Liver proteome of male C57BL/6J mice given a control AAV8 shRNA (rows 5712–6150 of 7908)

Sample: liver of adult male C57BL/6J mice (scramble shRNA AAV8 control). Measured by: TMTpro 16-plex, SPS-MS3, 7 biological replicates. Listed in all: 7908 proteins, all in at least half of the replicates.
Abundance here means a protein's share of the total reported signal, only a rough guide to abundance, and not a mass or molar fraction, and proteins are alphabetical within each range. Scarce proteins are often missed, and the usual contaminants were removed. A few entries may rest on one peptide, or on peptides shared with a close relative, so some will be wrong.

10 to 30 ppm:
Aladin (Aaas) [P58742]; Protein AATF (Aatf) [Q9JKX4]; Protein Abitram (Abitram) [Q80ZQ9]; Acp1 protein (Acp1) [Q561M1]; Acylphosphatase-2 (Acyp2) [P56375]; Double-stranded RNA-specific editase 1 (Adarb1) [Q91ZS8]; Uncharacterized aarF domain-containing protein kinase 2 (Adck2) [Q6NSR3]; Adhesion G protein-coupled receptor G3 (Adgrg3) [Q8R0T6]; A kinase (PRKA) anchor protein 11 (Akap11) [E9Q774]; Aldo-keto reductase family 1 member B7 (Akr1b7) [P21300]; AKT-interacting protein (Aktip) [Q64362]; Chitobiosyldiphosphodolichol beta-mannosyltransferase (Alg1) [Q921Q3]; Dol-P-Glc:Glc(2)Man(9)GlcNAc(2)-PP-Dol alpha-1,2-glucosyltransferase (Alg10b) [Q3UGP8]; Archaemetzincin-2 (Amz2) [Q400C8]; Ankyrin repeat domain-containing protein 13A (Ankrd13a) [Q80UP5]; Anthrax toxin receptor 2 (Antxr2) [Q6DFX2]; AP-3 complex subunit mu-2 (Ap3m2) [Q8R2R9]; Apoptotic protease-activating factor 1 (Apaf1) [O88879]; Amyloid beta precursor protein binding family B member 2 (Apbb2) [Q9DBR4]; Apolipoprotein C-III (Apoc3) [P33622]; Amyloid-beta precursor protein (App) [P12023]; Rho GTPase-activating protein 21 (Arhgap21) [Q6DFV3].
Rho GTPase-activating protein 24 (Arhgap24) [Q8C4V1]; Rho GTPase-activating protein 31 (Arhgap31) [A6X8Z5]; Rho guanine nucleotide exchange factor 5 (Arhgef5) [E9Q7D5]; ADP-ribosylation factor-like protein 6 (Arl6) [O88848]; PRA1 family protein 3 (Arl6ip5) [Q8R5J9]; Arylsulfatase K (Arsk) [Q9D2L1]; Ecto-ADP-ribosyltransferase 4 (Art4) [Q9CRA0]; Ankyrin repeat and SOCS box protein 6 (Asb6) [Q91ZU1]; Histone chaperone ASF1A (Asf1a) [Q9CQE6]; Abnormal spindle-like microcephaly-associated protein homolog (Aspm) [Q8CJ27]; Autophagy-related protein 101 (Atg101) [Q9D8Z6]; Polyamine-transporting ATPase 13A3 (Atp13a3) [Q5XF89]; Calcium-transporting ATPase type 2C member 1 (Atp2c1) [Q80XR2]; Ataxin-7-like protein 3B (Atxn7l3b) [Q3UD01]; Cell death regulator Aven (Aven) [Q9D9K3]; Beta-1,3-galactosyltransferase 1 (B3galt1) [O54904]; Bcl-2 homologous antagonist/killer (Bak1) [O08734]; Ubiquitin carboxyl-terminal hydrolase BAP1 (Bap1) [Q99PU7]; Branched-chain alpha-ketoacid dehydrogenase kinase (Bckdk) [O55028]; Beta,beta-carotene 15,15'-dioxygenase (Bco1) [Q9JJS6]; BH3-interacting domain death agonist (Bid) [P70444]; Bcl-2-related ovarian killer protein (Bok) [O35425].
Bromodomain-containing protein 2 (Brd2) [Q7JJ13]; Protein BRICK1 (Brk1) [Q91VR8]; 18S rRNA (guanine-N(7))-methyltransferase (Bud23) [Q9CY21]; Voltage-dependent calcium channel subunit alpha-2/delta-1 (Cacna2d1) [O08532]; Cullin-associated NEDD8-dissociated protein 2 (Cand2) [Q6ZQ73]; Caveolae-associated protein 3 (Cavin3) [Q91VJ2]; Coiled-coil domain-containing protein 12 (Ccdc12) [Q8R344]; Coiled-coil domain-containing protein 85C (Ccdc85c) [E9Q6B2]; Coiled-coil domain-containing protein 97 (Ccdc97) [Q9DBT3]; CMRF35-like molecule 9 (Cd300lg) [Q1ERP8]; Cytidine deaminase (Cda) [P56389]; Cdc42 effector protein 1 (Cdc42ep1) [Q91W92]; Cyclin-dependent kinase 18 (Cdk18) [Q04899]; Cyclin-dependent kinase inhibitor 1B (Cdkn1b) [P46414]; Cyclin-dependent kinase 4 inhibitor C (Cdkn2c) [Q60772]; Cysteine dioxygenase type 1 (Cdo1) [P60334]; Centrin-2 (Cetn2) [Q9R1K9]; Cilia- and flagella-associated protein 20 (Cfap20) [Q8BTU1]; Complement factor D (Cfd) [P03953]; Chromodomain-helicase-DNA-binding protein 1 (Chd1) [P40201]; Charged multivesicular body protein 6 (Chmp6) [P0C0A3]; Chromatin target of PRMT1 protein (Chtop) [Q9CY57].
Claudin-1 (Cldn1) [O88551]; C-type lectin domain family 2 member D (Clec2d) [Q91V08]; Methylosome subunit pICln (Clns1a) [Q61189]; C-Maf-inducing protein (Cmip) [Q9D486]; CKLF-like MARVEL transmembrane domain-containing protein 7 (Cmtm7) [Q9ESD6]; Metal transporter CNNM3 (Cnnm3) [Q32NY4]; Cytochrome c oxidase assembly factor 5 (Coa5) [Q99M07]; Coilin (Coil) [Q5SU73]; COMM domain-containing protein 4 (Commd4) [Q9CQ02]; Rootletin (Crocc) [Q8CJ40]; Casein kinase I isoform delta (Csnk1d) [Q9DC28]; Cystatin-C (Cst3) [P21460]; Cathepsin K (Ctsk) [P55097]; Cathepsin O (Ctso) [Q8BM88]; Cytoplasmic tRNA 2-thiolation protein 1 (Ctu1) [Q99J10]; Protein CutA (Cuta) [Q9CQ89]; CutA divalent cation tolerance homolog-like (Cutal) [Q9D1U5]; Spliceosome-associated protein CWC27 homolog (Cwc27) [Q3TKY6]; Stromal cell-derived factor 1 (Cxcl12) [P40224]; CXXC-type zinc finger protein 1 (Cxxc1) [Q9CWW7]; Neuferricin (Cyb5d2) [Q5SSH8]; Cysteine and histidine-rich protein 1 (Cyhr1) [Q9QXA1].
Cytohesin-1 (Cyth1) [Q9QX11]; Death-associated protein kinase 2 (Dapk2) [Q8VDF3]; DDB1- and CUL4-associated factor 5 (Dcaf5) [Q80T85]; Phospholipase DDHD1 (Ddhd1) [Q80YA3]; D-aspartate oxidase (Ddo) [Q922Z0]; Probable ATP-dependent RNA helicase DDX49 (Ddx49) [Q4FZF3]; Probable ATP-dependent RNA helicase DDX52 (Ddx52) [Q8K301]; DEAD (Asp-Glu-Ala-Asp) box polypeptide 60 (Ddx60) [E9PZQ1]; Desumoylating isopeptidase 1 (Desi1) [Q9CQT7]; DEAH (Asp-Glu-Ala-His) box polypeptide 35 (Dhx35) [A2ACQ1]; DnaJ homolog subfamily B member 14 (Dnajb14) [Q149L6]; DnaJ homolog subfamily C member 12 (Dnajc12) [Q9R022]; DnaJ homolog subfamily C member 9 (Dnajc9) [Q91WN1]; Deoxyribonuclease-2-beta (Dnase2b) [Q9QY48]; Dedicator of cytokinesis protein 11 (Dock11) [A2AF47]; UDP-N-acetylglucosamine--dolichyl-phosphate N-acetylglucosaminephosphotransferase (Dpagt1) [P42867]; Diphthine methyl ester synthase (Dph5) [Q9CWQ0]; Protein C-mannosyl-transferase DPY19L3 (Dpy19l3) [Q71B07]; Dr1-associated corepressor (Drap1) [Q9D6N5]; D-aminoacyl-tRNA deacylase 1 (Dtd1) [Q9DD18]; tRNA-dihydrouridine(20a/20b) synthase [NAD(P)+]-like (Dus4l) [Q32M08]; Histone-lysine N-methyltransferase EHMT1 (Ehmt1) [Q5DW34].
Eukaryotic translation initiation factor 2-alpha kinase 3 (Eif2ak3) [Q9Z2B5]; Eukaryotic translation initiation factor 4E transporter (Eif4enif1) [Q9EST3]; Engulfment and cell motility protein 1 (Elmo1) [Q8BPU7]; Very long chain fatty acid elongase 5 (Elovl5) [Q8BHI7]; Echinoderm microtubule-associated protein-like 5 (Eml5) [Q8BQM8]; BRCA2-interacting transcriptional repressor EMSY (Emsy) [Q8BMB0]; Ectonucleotide pyrophosphatase/phosphodiesterase family member 5 (Enpp5) [Q9EQG7]; Glycerophosphocholine cholinephosphodiesterase ENPP6 (Enpp6) [Q8BGN3]; EGF domain-specific O-linked N-acetylglucosamine transferase (Eogt) [Q8BYW9]; Band 4.1-like protein 4B (Epb41l4b) [Q9JMC8]; Ephrin type-A receptor 1 (Epha1) [Q60750]; Ephrin type-A receptor 6 (Epha6) [Q62413]; Ergosterol biosynthetic protein 28 homolog (Erg28) [Q9ERY9]; Estrogen receptor (Esr1) [P19785]; Ena/VASP-like protein (Evl) [P70429]; Exocyst complex component 6B (Exoc6b) [A6H5Z3]; Interferon-gamma-inducible GTPase Ifgga4 protein (F830016B08Rik) [G3UWE2]; Fas apoptotic inhibitory molecule 1 (Faim) [Q9WUD8]; Constitutive coactivator of peroxisome proliferator-activated receptor gamma (Fam120b) [Q6RI63]; Protein FAM169B (Fam169b) [Q8CHT6]; Protein FAM32A (Fam32a) [Q9CR80]; Family with sequence similarity 8, member A1 (Fam8a1) [Q3URQ4].
F-box/LRR-repeat protein 4 (Fbxl4) [Q8BH70]; F-box only protein 7 (Fbxo7) [Q3U7U3]; F-box and WD-40 domain protein 9 (Fbxw9) [F8VPX2]; High affinity immunoglobulin epsilon receptor subunit gamma (Fcer1g) [P20491]; FGFR1 oncogene partner 2 homolog (Fgfr1op2) [Q9CRA9]; Fibroblast growth factor receptor (Fgfr2) [E9QK53]; Peptidyl-prolyl cis-trans isomerase FKBP10 (Fkbp10) [Q61576]; Peptidyl-prolyl cis-trans isomerase FKBP7 (Fkbp7) [O54998]; Protein FRA10AC1 homolog (Fra10ac1) [Q8BP78]; Protein FRG1 (Frg1) [P97376]; Tyrosine-protein kinase FRK (Frk) [Q922K9]; FERM domain-containing protein 8 (Frmd8) [Q3UFK8]; Tyrosine-protein kinase Fyn (Fyn) [P39688]; Galactocerebrosidase (Galc) [P54818]; Gem-associated protein 2 (Gemin2) [Q9CQQ4]; Golgi to ER traffic protein 4 homolog (Get4) [Q9D1H7]; Glucose-fructose oxidoreductase domain-containing protein 1 (Gfod1) [Q3UHD2]; ARF GTPase-activating protein GIT2 (Git2) [Q9JLQ2]; Predicted gene 16286 (Gm16286) [Q9CQX6]; Glyceraldehyde-3-phosphate dehydrogenase (Gm3839) [S4R1W1]; GRAM domain-containing protein 2B (Gramd2b) [Q6PEM6]; Glutamate-rich WD repeat-containing protein 1 (Grwd1) [Q810D6].
GDNF-inducible zinc finger protein 1 (Gzf1) [Q4VBD9]; Histone H3.3C (H3-5) [P02301]; Histone acetyltransferase type B catalytic subunit (Hat1) [Q8BY71]; Tyrosine-protein kinase HCK (Hck) [P08103]; Methyltransferase HEMK2 (Hemk2) [Q6SKR2]; Histone H2A type 2-A (Hist2h2aa1) [Q6GSS7]; Heparan sulfate 2-O-sulfotransferase 1 (Hs2st1) [Q8R3H7]; Heparan-sulfate 6-O-sulfotransferase 1 (Hs6st1) [Q9QYK5]; Huntingtin-interacting protein K (Hypk) [Q9CR41]; Intraflagellar transport protein 25 homolog (Ift25) [Q9D6H2]; Immunoglobulin heavy variable 14-2 (Ighv14-2) [A0A075B5R7]; Inhibitor of nuclear factor kappa-B kinase-interacting protein (Ikbip) [Q9DBZ1]; Inositol monophosphatase 2 (Impa2) [Q91UZ5]; Integrator complex subunit 5 (Ints5) [Q8CHT3]; Inversin (Invs) [O89019]; Importin-13 (Ipo13) [Q8K0C1]; IQ motif and SEC7 domain-containing protein 2 (Iqsec2) [Q5DU25]; Interferon regulatory factor 2 (Irf2) [P23906]; Interferon regulatory factor 2-binding protein 1 (Irf2bp1) [Q8R3Y8]; Integrin alpha-8 (Itga8) [A2ARA8]; JmjC domain-containing protein 8 (Jmjd8) [Q3TA59]; KN motif and ankyrin repeat domain-containing protein 3 (Kank3) [Q9Z1P7].
Histone acetyltransferase KAT8 (Kat8) [Q9D1P2]; Lysine-specific histone demethylase 1B (Kdm1b) [Q8CIG3]; Lysine-specific demethylase 3B (Kdm3b) [Q6ZPY7]; Lysine-specific demethylase 5A (Kdm5a) [Q3UXZ9]; KH domain-containing, RNA-binding, signal transduction-associated protein 3 (Khdrbs3) [Q9R226]; Krueppel-like factor 12 (Klf12) [O35738]; EKC/KEOPS complex subunit Lage3 (Lage3) [Q9CR70]; LIM domain-binding protein 1 (Ldb1) [P70662]; Leucine-rich repeat and calponin homology domain-containing protein 1 (Lrch1) [P62046]; DISP complex protein LRCH3 (Lrch3) [Q8BVU0]; Low-density lipoprotein receptor-related protein 6 (Lrp6) [O88572]; E3 ubiquitin-protein ligase LRSAM1 (Lrsam1) [Q80ZI6]; U6 snRNA-associated Sm-like protein LSm7 (Lsm7) [Q9CQQ8]; U6 snRNA-associated Sm-like protein LSm8 (Lsm8) [Q6ZWM4]; Lysosomal-trafficking regulator (Lyst) [P97412]; Microtubule-associated protein 1 light chain 3 beta (Map1lc3b) [Q9CQV6]; Mitogen-activated protein kinase kinase kinase 7 (Map3k7) [Q62073]; Microtubule-associated serine/threonine-protein kinase 4 (Mast4) [Q811L6]; Methyl-CpG-binding domain protein 1 (Mbd1) [A0A286YDI1]; DNA replication licensing factor MCM3 (Mcm3) [P25206]; DNA replication licensing factor MCM7 (Mcm7) [Q61881]; MAPK regulated corepressor interacting protein 2 (Mcrip2) [Q9CQB2].
Nuclear protein MDM1 (Mdm1) [Q9D067]; Mediator of RNA polymerase II transcription subunit 1 (Med1) [Q925J9]; Mediator of RNA polymerase II transcription subunit 14 (Med14) [A2ABV5]; Mediator of RNA polymerase II transcription subunit 17 (Med17) [Q8VCD5]; Mediator of RNA polymerase II transcription subunit 20 (Med20) [Q9R0X0]; 7SK snRNA methylphosphate capping enzyme (Mepce) [Q8K3A9]; 12S rRNA N(4)-cytidine methyltransferase METTL15 (Mettl15) [Q9DCL4]; rRNA N(6)-adenosine-methyltransferase METTL5 (Mettl5) [Q8K1A0]; Microfibrillar-associated protein 1A (Mfap1a) [C0HKD8]; Lactadherin (Mfge8) [P21956]; Alpha-1,6-mannosylglycoprotein 6-beta-N-acetylglucosaminyltransferase A (Mgat5) [Q8R4G6]; E3 ubiquitin-protein ligase MIB2 (Mib2) [Q8R516]; Migration and invasion enhancer 1 (Mien1) [Q9CQ86]; MAP kinase-interacting serine/threonine-protein kinase 1 (Mknk1) [O08605]; CDK-activating kinase assembly factor MAT1 (Mnat1) [P51949]; Myeloid cell nuclear differentiation antigen-like protein (Mndal) [D0QMC3]; Mortality factor 4-like protein 2 (Morf4l2) [Q9R0Q4]; Small ribosomal subunit protein uS14m (Mrps14) [Q9CR88]; Male-specific lethal 1 homolog (Msl1) [Q6PDM1]; Transcription termination factor 3, mitochondrial (Mterf3) [Q8R3J4]; Methionyl-tRNA formyltransferase, mitochondrial (Mtfmt) [Q9D799]; Mitochondrial ribosome-associated GTPase 1 (Mtg1) [Q8R2R6].
Mitochondrial transcription rescue factor 1 (Mtres1) [Q9CQF4]; Mitochondrial translation release factor in rescue (Mtrfr) [Q80VP5]; N-alpha-acetyltransferase 20 (Naa20) [P61600]; N-alpha-acetyltransferase 38, NatC auxiliary subunit (Naa38) [Q9D2U5]; N-acylethanolamine-hydrolyzing acid amidase (Naaa) [Q9D7V9]; Next to BRCA1 gene 1 protein (Nbr1) [P97432]; Nck-associated protein 1-like (Nckap1l) [Q8K1X4]; NADH dehydrogenase [ubiquinone] 1 alpha subcomplex subunit 1 (Ndufa1) [O35683]; N-terminal EF-hand calcium-binding protein 1 (Necab1) [Q8BG18]; Serine/threonine-protein kinase Nek6 (Nek6) [Q9ES70]; Neudesin (Nenf) [Q9CQ45]; NFU1 iron-sulfur cluster scaffold homolog, mitochondrial (Nfu1) [Q9QZ23]; Neutrophilic granule protein (Ngp) [O08692]; NHS-like protein 1 (Nhsl1) [Q8CAF4]; NF-kappa-B-repressing factor (Nkrf) [Q8BY02]; Nocturnin (Noct) [O35710]; Nucleotide-binding oligomerization domain-containing protein 1 (Nod1) [Q8BHB0]; Carboxyl-terminal PDZ ligand of neuronal nitric oxide synthase protein (Nos1ap) [Q9D3A8]; Nitric oxide synthase 3 (Nos3) [P70313]; RNA-binding protein Nova-2 (Nova2) [A0A1W2P872]; Nuclear receptor subfamily 1 group D member 1 (Nr1d1) [Q3UV55]; 28S rRNA (cytosine-C(5))-methyltransferase (Nsun5) [Q8K4F6].
Protein N-terminal asparagine amidohydrolase (Ntan1) [Q64311]; Neurotrimin (Ntm) [Q99PJ0]; NudC domain-containing protein 2 (Nudcd2) [Q9CQ48]; NudC domain-containing protein 3 (Nudcd3) [Q8R1N4]; NAD(P)H pyrophosphatase NUDT13, mitochondrial (Nudt13) [Q8JZU0]; Uridine diphosphate glucose pyrophosphatase NUDT14 (Nudt14) [Q9D142]; NTF2-related export protein 1 (Nxt1) [Q9QZV9]; Occludin (Ocln) [Q61146]; Oncoprotein-induced transcript 3 protein (Oit3) [Q8R4V5]; Protein orai-3 (Orai3) [Q6P8G8]; Otoancorin (Otoa) [Q8K561]; Ig kappa chain V-V region HP 123E6 (P01646); Ig kappa chain V-III region MOPC 70 (P01656); Phosphofurin acidic cluster sorting protein 1 (Pacs1) [Q8K212]; Membrane progesterone receptor epsilon (Paqr9) [Q6TCG2]; Phosducin-like protein (Pdcl) [Q9DBX2]; [Pyruvate dehydrogenase (acetyl-transferring)] kinase isozyme 4, mitochondrial (Pdk4) [O70571]; PDZ and LIM domain protein 4 (Pdlim4) [P70271]; D-3-phosphoglycerate dehydrogenase (Phgdh) [Q61753]; PH-interacting protein (Phip) [Q8VDD9]; GPI-anchor transamidase (Pigk) [Q9CXY9]; GPI ethanolamine phosphate transferase 3, catalytic subunit (Pigo) [Q9JJI6].
Type 2 phosphatidylinositol 4,5-bisphosphate 4-phosphatase (Pip4p2) [Q9CZX7]; Serine/threonine-protein kinase N1 (Pkn1) [P70268]; Group XIIB secretory phospholipase A2-like protein (Pla2g12b) [Q99P27]; 1-phosphatidylinositol 4,5-bisphosphate phosphodiesterase (Plcb4) [Q91UZ1]; 1-phosphatidylinositol 4,5-bisphosphate phosphodiesterase delta-1 (Plcd1) [Q8R3B1]; Pleckstrin homology domain-containing family F member 2 (Plekhf2) [Q91WB4]; Pleckstrin homology domain-containing family M member 2 (Plekhm2) [Q80TQ5]; Plasminogen receptor (KT) (Plgrkt) [Q9D3P8]; Phospholipid transfer protein (Pltp) [P55065]; Patatin-like phospholipase domain-containing protein 2 (Pnpla2) [Q8BJ56]; DNA polymerase epsilon subunit 3 (Pole3) [Q9JKP7]; DNA-directed RNA polymerase II subunit RPB11 (Polr2j) [O08740]; DNA-directed RNA polymerase III subunit RPC4 (Polr3d) [Q91WD1]; Protein O-mannosyl-transferase 2 (Pomt2) [Q8BGQ4]; Processing of 1, ribonuclease P/MRP family, (S. cerevisiae) (Pop1) [Q8K205]; Ribonuclease P protein subunit p20 (Pop7) [Q9DCH2]; Protein-serine O-palmitoleoyltransferase porcupine (Porcn) [Q9JJJ7]; Phosphopantothenoylcysteine decarboxylase (Ppcdc) [Q8BZB2]; Apoptosis-stimulating of p53 protein 1 (Ppp1r13b) [Q62415]; Serine/threonine-protein phosphatase 4 regulatory subunit 4 (Ppp4r4) [Q8C0Y0]; Lysosomal thioesterase PPT2 (Ppt2) [O35448]; Protein phosphatase PTC7 homolog (Pptc7) [Q6NVE9].
5'-AMP-activated protein kinase subunit beta-2 (Prkab2) [Q6PAM0]; 5'-AMP-activated protein kinase subunit gamma-2 (Prkag2) [Q91WG5]; Protein kinase C theta type (Prkcq) [Q02111]; Pre-mRNA-splicing factor 18 (Prpf18) [Q8BM39]; Proteasome assembly chaperone 4 (Psmg4) [P0C7N9]; Receptor-type tyrosine-protein phosphatase mu (Ptprm) [P28828]; Putative peptidyl-tRNA hydrolase PTRHD1 (Ptrhd1) [D3Z4S3]; PX domain-containing protein kinase-like protein (Pxk) [Q8BX57]; UPF0488 protein C8orf33 homolog (Q3U6N9); UPF0489 protein C5orf22 homolog (Q8BGC1); Glutaredoxin-like protein C5orf63 homolog (Q9CWB7); Coiled-coil domain-containing protein R3HCC1L (R3hcc1l) [Q8BJM3]; Ras-related protein Rab-27A (Rab27a) [Q9ERI2]; Ras-related protein Rab-3C (Rab3c) [P62823]; Rab-3A-interacting protein (Rab3ip) [Q68EF0]; UV excision repair protein RAD23 homolog A (Rad23a) [P54726]; Ras-related protein Rap-2a (Rap2a) [Q80ZJ1]; Rap guanine nucleotide exchange factor (GEF) 1 (Rapgef1) [Q3UHC1]; Rap guanine nucleotide exchange factor (GEF) 6 (Rapgef6) [Q5NCJ1]; Ras association domain-containing protein 6 (Rassf6) [Q80UQ2]; Ras association domain-containing protein 8 (Rassf8) [Q8CJ96]; RNA-binding protein 42 (Rbm42) [Q91V81].
RNA-binding motif, single-stranded-interacting protein 2 (Rbms2) [Q8VC70]; Retinol dehydrogenase 5 (Rdh5) [O55240]; Receptor expression-enhancing protein (Reep5) [G3X8R0]; Replication factor C subunit 3 (Rfc3) [Q8R323]; Replication factor C subunit 4 (Rfc4) [Q99J62]; E3 ubiquitin-protein ligase rififylin (Rffl) [Q6ZQM0]; MHC class II regulatory factor RFX1 (Rfx1) [P48377]; Regulator of G-protein signaling 10 (Rgs10) [Q9CQE5]; Ribosomal oxygenase 1 (Riox1) [Q9JJF3]; Ribonuclease H2 subunit A (Rnaseh2a) [Q9CWY8]; E3 ubiquitin-protein ligase RNF126 (Rnf126) [Q91YL2]; E3 ubiquitin-protein ligase RNF31 (Rnf31) [Q924T7]; RING-box protein 2 (Rnf7) [Q9WTZ1]; Protein XRP2 (Rp2) [Q9EPK2]; Replication protein A 14 kDa subunit (Rpa3) [Q9CQ71]; RNA polymerase II-associated protein 1 (Rpap1) [Q80TE0]; Ribosomal protein S6 kinase delta-1 (Rps6kc1) [Q8BLK9]; Serine/Arginine-related protein 53 (Rsrc1) [Q9DBU6]; Replication termination factor 2 (Rtf2) [Q99K95]; Receptor-transporting protein 4 (Rtp4) [Q9ER80]; Protein S100-A9 (S100a9) [P31725]; Sphingosine 1-phosphate receptor 1 (S1pr1) [O08530].
Protein SAAL1 (Saal1) [Q9D2C2]; Histone deacetylase complex subunit SAP30 (Sap30) [O88574]; Histone deacetylase complex subunit SAP30L (Sap30l) [Q5SQF8]; Syndecan-2 (Sdc2) [P43407]; SEC14-like protein 1 (Sec14l1) [A8Y5H7]; Selenoprotein H (Selenoh) [Q3UQA7]; Serine protease inhibitor A3F (Serpina3f) [Q80X76]; Serpin B8 (Serpinb8) [O08800]; Histone-lysine N-methyltransferase SETD7 (Setd7) [Q8VHL1]; Splicing factor 3B subunit 5 (Sf3b5) [Q923D4]; Sideroflexin-3 (Sfxn3) [Q91V61]; Protein Shroom1 (Shroom1) [Q5SX79]; NAD-dependent protein deacetylase sirtuin-7 (Sirt7) [Q8BKJ9]; SLAIN motif-containing protein 2 (Slain2) [Q8CI08]; Sodium/bile acid cotransporter 5 (Slc10a5) [Q5PT54]; Solute carrier family 12 member 6 (Slc12a6) [Q924N4]; Solute carrier family 15 member 4 (Slc15a4) [Q91W98]; Solute carrier family 17 (sodium phosphate), member 3 (Slc17a3) [G3UWD9]; Kidney mitochondrial carrier protein 1 (Slc25a30) [Q9CR58]; Solute carrier family 26 member 6 (Slc26a6) [Q8CIW6]; Zinc transporter 7 (Slc30a7) [Q9JKN1]; Probable UDP-sugar transporter protein SLC35A4 (Slc35a4) [A0A087WQH8].
Solute carrier family 35 member E1 (Slc35e1) [Q8CD26]; Zinc transporter ZIP4 (Slc39a4) [Q78IQ7]; Large neutral amino acids transporter small subunit 3 (Slc43a1) [Q8BSM7]; Solute carrier organic anion transporter family member 1A4 (Slco1a4) [Q9EP96]; Mothers against decapentaplegic homolog 5 (Smad5) [P97454]; Survival motor neuron protein (Smn1) [P97801]; Survival of motor neuron-related-splicing factor 30 (Smndc1) [Q8BGT7]; Small nuclear ribonucleoprotein F (Snrpf) [P62307]; Sorting nexin-15 (Snx15) [Q91WE1]; Sorting nexin-33 (Snx33) [Q4VAA7]; Sterol O-acyltransferase 1 (Soat1) [Q61263]; Ankyrin repeat domain-containing protein SOWAHC (Sowahc) [Q8C0J6]; 28S rRNA (uridine-N(3))-methyltransferase (Spout1) [Q3UHX9]; Polyprenal reductase (Srd5a3) [Q9WUP4]; Protein phosphatase Slingshot homolog 3 (Ssh3) [Q8K330]; Suppressor of tumorigenicity 7 protein (St7) [Q99M96]; Double-stranded RNA-binding protein Staufen homolog 2 (Stau2) [Q8CJ67]; Stonin-2 (Ston2) [Q8BZ60]; Syntaxin-6 (Stx6) [Q9JKK1]; Transcription elongation factor SPT4-A (Supt4h1a) [P63271]; Polycomb protein Suz12 (Suz12) [Q80U70]; TGF-beta-activated kinase 1 and MAP3K7-binding protein 2 (Tab2) [Q99K90].
Protein TANC1 (Tanc1) [Q0VGY8]; Protein TASOR 2 (Tasor2) [Q5DTT3]; TBC1 domain family member 1 (Tbc1d1) [Q60949]; TBC1 domain family member 10B (Tbc1d10b) [Q8BHL3]; TBC1 domain family member 20 (Tbc1d20) [Q9D9I4]; Dual specificity testis-specific protein kinase 2 (Tesk2) [Q8VCT9]; Testis-expressed protein 30 (Tex30) [Q3TUU5]; Dimethyladenosine transferase 2, mitochondrial (Tfb2m) [Q3TL26]; T-cell immunoglobulin and mucin domain-containing protein 4 (Timd4) [Q6U7R4]; Mitochondrial import inner membrane translocase subunit Tim17-B (Timm17b) [Q9Z0V7]; Metalloproteinase inhibitor 3 (Timp3) [P39876]; TLC domain-containing protein 1 (Tlcd1) [Q99JT6]; Transducin-like enhancer protein 3 (Tle3) [Q08122]; Toll-like receptor 2 (Tlr2) [Q9QUN7]; Translation machinery-associated protein 16 (Tma16) [Q9CR02]; Transmembrane protein 115 (Tmem115) [Q9WUH1]; Transmembrane protein 176A (Tmem176a) [Q9DCS1]; Transmembrane protein 176B (Tmem176b) [Q9R1Q6]; Transmembrane protein 181A (Tmem181a) [A0A338P7C9]; Transmembrane protein 222 (Tmem222) [Q8BVA2]; Transmembrane protein 223 (Tmem223) [Q9CQE2]; Transmembrane protein 254 (Tmem254) [P0DN89].
Transmembrane protein 41B (Tmem41b) [Q8K1A5]; DGAT1/2-independent enzyme synthesizing storage lipids (Tmem68) [Q9D850]; Transmembrane protein 69 (Tmem69) [Q3KQJ0]; Tumor necrosis factor alpha-induced protein 8 (Tnfaip8) [Q921Z5]; Target of EGR1 protein 1 (Toe1) [Q9D2E2]; Mitochondrial import receptor subunit TOM20 homolog (Tomm20) [Q9DCC8]; DNA topoisomerase I, mitochondrial (Top1mt) [Q8R4U6]; Trafficking protein particle complex subunit 1 (Trappc1) [Q5NCF2]; Trafficking protein particle complex subunit 9 (Trappc9) [Q3U0M1]; Tripartite motif-containing protein 2 (Trim2) [Q9ESN6]; E3 ubiquitin-protein ligase TRIM34A (Trim34a) [Q99PP6]; Telomerase RNA component interacting RNase (Trir) [Q9D735]; tRNA (adenine(58)-N(1))-methyltransferase catalytic subunit TRMT61A (Trmt61a) [Q80XC2]; tRNA selenocysteine 1-associated protein 1 (Trnau1ap) [Q80VC6]; TSC22 domain family protein 3 (Tsc22d3) [Q9Z2S7]; Tetraspanin-14 (Tspan14) [Q8QZY6]; Protein tweety homolog 2 (Ttyh2) [Q3TH73]; Ubiquitin-conjugating enzyme E2 E3 (Ube2e3) [P52483]; Ubiquitin-conjugating enzyme E2 J1 (Ube2j1) [Q9JJZ4]; Ubiquitin-conjugating enzyme E2 J2 (Ube2j2) [Q6P073]; Ubiquitin-like protein 5 (Ubl5) [Q9EPV8]; UPF3 regulator of nonsense transcripts homolog B (yeast) (Upf3b) [Q3ULL6].
Upstream stimulatory factor 1 (Usf1) [Q61069]; Ubiquitin carboxyl-terminal hydrolase 46 (Usp46) [P62069]; Vascular cell adhesion protein 1 (Vcam1) [P29533]; Vitamin K epoxide reductase complex subunit 1 (Vkorc1) [Q9CRC0]; Vacuolar protein sorting-associated protein 37C (Vps37c) [Q8R105]; Vacuolar protein sorting-associated protein 54 (Vps54) [Q5SPW0]; WD repeat, SAM and U-box domain-containing protein 1 (Wdsub1) [Q9D0I6]; WASP homolog-associated protein with actin, membranes and microtubules (Whamm) [Q571B6]; WAS/WASL-interacting protein family member 2 (Wipf2) [Q6PEV3]; Protein Wiz (Wiz) [F6ZBR8]; NEDD4-like E3 ubiquitin-protein ligase WWP2 (Wwp2) [Q9DBH0]; E3 ubiquitin-protein ligase XIAP (Xiap) [Q60989]; YEATS domain-containing protein 4 (Yeats4) [Q9CR11]; Protein YIPF1 (Yipf1) [Q91VU1]; Protein YIPF3 (Yipf3) [Q3UDR8]; Protein YIPF6 (Yipf6) [Q8BR70]; Ubiquitin thioesterase OTU1 (Yod1) [Q8CB27]; Zinc finger CCCH domain-containing protein 13 (Zc3h13) [A0A2I3BPQ5]; AN1-type zinc finger protein 1 (Zfand1) [Q8BFR6]; Zinc finger MYND domain-containing protein 11 (Zmynd11) [Q8R5C8]; Zinc finger protein 830 (Znf830) [Q8R1N0].